Title: HSP27 immunoprecipitation interactome in human LNCaP prostate cancer cells

HSP27 (HSPB1) is a small heat shock protein chaperone implicated in the progression of prostate cancer to castration resistance. It was immunoprecipitated with a polyclonal antibody from LNCaP cells, an androgen-dependent, castration-sensitive prostate cancer line. The comparison is against protein A beads incubated with lysate without antibody.

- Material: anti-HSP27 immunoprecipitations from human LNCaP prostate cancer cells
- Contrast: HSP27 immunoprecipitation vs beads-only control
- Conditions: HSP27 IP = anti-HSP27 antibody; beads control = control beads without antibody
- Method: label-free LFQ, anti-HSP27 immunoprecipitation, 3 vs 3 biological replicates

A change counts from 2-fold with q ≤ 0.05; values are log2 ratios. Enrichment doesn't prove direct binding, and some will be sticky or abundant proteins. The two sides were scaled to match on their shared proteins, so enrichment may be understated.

Of 1356 proteins tested, 84 were enriched.

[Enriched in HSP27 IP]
Heat shock protein beta-1 (HSPB1): +6.7; Aldehyde dehydrogenase X, mitochondrial (ALDH1B1): +3.2; Serine hydroxymethyltransferase, cytosolic (SHMT1): +2.9; FAST kinase domain-containing protein 2, mitochondrial (FASTKD2): +2.9; KIF-binding protein (KIFBP): +2.5; Mitochondrial 2-oxoglutarate/malate carrier protein (SLC25A11): +2.3; Electrogenic aspartate/glutamate antiporter SLC25A12, mitochondrial (SLC25A12): +2.2; Geranylgeranyl transferase type-2 subunit alpha (RABGGTA): +2.1; Replication factor C subunit 5 (RFC5): +2.1.
E3 UFM1-protein ligase 1 (UFL1): +2.1; Erlin-2 (ERLIN2): +2.1; Cytochrome b-c1 complex subunit 2, mitochondrial (UQCRC2): +1.8; ATP-binding cassette sub-family B member 6 (ABCB6): +1.8; m-AAA protease-interacting protein 1, mitochondrial (MAIP1): +1.8; Complex I assembly factor TIMMDC1, mitochondrial (TIMMDC1): +1.8; Calumenin (CALU): +1.7; Small ribosomal subunit protein eS24 (RPS24): +1.7; Erlin-1 (ERLIN1): +1.6.
Electrogenic aspartate/glutamate antiporter SLC25A13, mitochondrial (SLC25A13): +1.6; Cullin-1 (CUL1): +1.6; ATP synthase F(1) complex subunit alpha, mitochondrial (ATP5F1A): +1.6; Short/branched chain specific acyl-CoA dehydrogenase, mitochondrial (ACADSB): +1.5; Mitochondrial dicarboxylate carrier (SLC25A10): +1.5; Dolichyl-diphosphooligosaccharide--protein glycosyltransferase subunit STT3A (STT3A): +1.5; Pyrroline-5-carboxylate reductase 2 (PYCR2): +1.5; 4'-phosphopantetheine phosphatase (PANK4): +1.5; Microsomal glutathione S-transferase 1 (MGST1): +1.4.
Pyruvate carboxylase, mitochondrial (PC): +1.4; Reticulocalbin-2 (RCN2): +1.4; ATP synthase F(0) complex subunit e, mitochondrial (ATP5ME): +1.4; Emerin (EMD): +1.4; Atypical kinase COQ8A, mitochondrial (COQ8A): +1.4; ATP-dependent DNA helicase Q1 (RECQL): +1.4; Serine/threonine-protein phosphatase 2A catalytic subunit beta isoform (PPP2CB/PPP2CA): +1.3; 45 kDa calcium-binding protein (SDF4): +1.3; Serine palmitoyltransferase 1 (SPTLC1): +1.3.
Protein sel-1 homolog 1 (SEL1L): +1.3; Microtubule-associated protein 1B (MAP1B): +1.3; Cytochrome c oxidase subunit 2 (MT-CO2): +1.3; Reticulocalbin-1 (RCN1): +1.3; 26S proteasome non-ATPase regulatory subunit 3 (PSMD3): +1.2; AP-2 complex subunit alpha-2 (AP2A2): +1.2; Surfeit locus protein 4 (SURF4): +1.2; Prostaglandin E synthase 2 (PTGES2): +1.2; Coatomer subunit gamma-1 (COPG1): +1.2.
Dolichyl-diphosphooligosaccharide--protein glycosyltransferase subunit 2 (RPN2): +1.2; Exocyst complex component 4 (EXOC4): +1.2; Sideroflexin-2 (SFXN2): +1.2; Gamma-tubulin complex component 2 (TUBGCP2): +1.2; Glycine--tRNA ligase (GARS1): +1.1; Atlastin-3 (ATL3): +1.1; Catechol O-methyltransferase (COMT): +1.1; EPM2A-interacting protein 1 (EPM2AIP1): +1.1; Elongation factor 1-delta (EEF1D): +1.1.
Putative protein-lysine deacylase ABHD14B (ABHD14B): +1.1; AP-1 complex subunit gamma-1 (AP1G1): +1.1; Nuclear pore complex protein Nup93 (NUP93): +1.1; Glutathione S-transferase 3, mitochondrial (MGST3): +1.1; Mannose-1-phosphate guanylyltransferase catalytic subunit beta (GMPPB): +1.1; Exportin-T (XPOT): +1.1; Tubulin beta-4A chain (TUBB4A): +1.1; Cytochrome b-c1 complex subunit Rieske, mitochondrial (UQCRFS1): +1.0; Protein misato homolog 1 (MSTO1): +1.0.
NADH dehydrogenase [ubiquinone] iron-sulfur protein 3, mitochondrial (NDUFS3): +1.0; Oxygen-dependent coproporphyrinogen-III oxidase, mitochondrial (CPOX): +1.0; Apoptosis-inducing factor 1, mitochondrial (AIFM1): +1.0.

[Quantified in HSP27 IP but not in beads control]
BAG family molecular chaperone regulator 3 (BAG3): 3/3 replicates; Conserved oligomeric Golgi complex subunit 2 (COG2): 3/3 replicates; ATP-dependent zinc metalloprotease YME1L1 (YME1L1): 3/3 replicates; Alpha-crystallin B chain (CRYAB): 3/3 replicates; Golgin subfamily A member 1 (GOLGA1): 3/3 replicates; Desmoglein-2 (DSG2): 3/3 replicates; Secretory carrier-associated membrane protein 4 (SCAMP4): 3/3 replicates; Protein arginine N-methyltransferase 6 (PRMT6): 3/3 replicates; Small ribosomal subunit protein uS17m (MRPS17): 3/3 replicates; DnaJ homolog subfamily B member 6 (DNAJB6/DNAJB3/DNAJB8/…): 3/3 replicates; Poly(A) polymerase alpha (PAPOLA/PAPOLB/PAPOLG): 3/3 replicates; Ribonucleoside-diphosphate reductase subunit M2 B (RRM2B): 3/3 replicates; Mitochondrial import inner membrane translocase subunit Tim21 (TIMM21): 3/3 replicates; Serine/threonine-protein phosphatase 4 regulatory subunit 3A (PPP4R3A/PPP4R3B): 3/3 replicates; Oxysterol-binding protein 1 (OSBP): 3/3 replicates; TATA element modulatory factor (TMF1): 3/3 replicates; CDK5 regulatory subunit-associated protein 3 (CDK5RAP3): 3/3 replicates; Immunoglobulin-binding protein 1 (IGBP1): 3/3 replicates.

Known small heat shock protein partners co-purify with the bait: the co-chaperone BAG3, the related small heat shock protein alpha-crystallin B (HSPB5) and DNAJB6 were detected only in the HSP27 pull-down. Many enriched proteins are mitochondrial inner-membrane carriers and enzymes (SLC25A10, SLC25A11, SLC25A12, SLC25A13, UQCRC2, ATP5F1A) or ER membrane proteins (ERLIN1, ERLIN2, STT3A). Membrane proteins can bind beads or antibodies nonspecifically, so these merit independent confirmation.